ZEAMMB73_Zm00001d038547 – glutamate-1-semialdehyde 2_1-aminomutase, Zea mays [B7ZYW4]

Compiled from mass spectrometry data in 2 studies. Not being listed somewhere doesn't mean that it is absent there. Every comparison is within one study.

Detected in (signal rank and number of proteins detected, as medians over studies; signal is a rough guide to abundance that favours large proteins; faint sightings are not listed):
- leaf; #39 of 1500 (1 study)

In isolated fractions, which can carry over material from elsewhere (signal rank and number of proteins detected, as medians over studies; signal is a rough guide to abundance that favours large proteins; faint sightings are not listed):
- leaf, depleted of abundant proteins; #100 of 2100 (1 study)

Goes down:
- PEG osmotic stress vs control in tolerant line [leaves of popcorn maize seedlings of the osmotic-tolerant inbred line 1824-2]: 1.8× (n=3)
- PEG osmotic stress vs control in sensitive line [leaves of popcorn maize seedlings of the osmotic-sensitive inbred line 1877-3]: 3× (n=3)